Danio rerio cnot1 (CCR4-NOT transcription complex subunit 1)

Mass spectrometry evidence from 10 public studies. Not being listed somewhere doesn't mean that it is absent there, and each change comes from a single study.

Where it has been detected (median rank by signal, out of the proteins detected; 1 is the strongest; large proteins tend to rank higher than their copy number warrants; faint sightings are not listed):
gastrointestinal tract | #260 of 1700 (1 study)
sperm | #480 of 4700 (1 study)
retina | #270 of 1300 (1 study)
PAC2 cells | #1100 of 6400 (1 study)
larva | #1100 of 6000 (1 study)
liver | #1200 of 5200 (1 study)
embryo | #1600 of 5700 (2 studies, 950 to 2300)
atrium | #2100 of 5300 (1 study)
larval trunk | #2400 of 5700 (1 study)
ventricle | #2300 of 5000 (1 study)